Title: Oryza sativa Os10g0400100, methionine--tRNA ligase

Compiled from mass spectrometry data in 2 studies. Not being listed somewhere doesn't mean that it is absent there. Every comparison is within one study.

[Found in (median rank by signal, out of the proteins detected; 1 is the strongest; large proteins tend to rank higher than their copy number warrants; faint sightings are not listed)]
* leaf  #1700 of 7700 (2 studies)
* seed  #3800 of 6000 (1 study)

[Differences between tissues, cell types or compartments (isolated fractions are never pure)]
* seed vs leaf — Oryza sativa — 3.4× lower (n=3)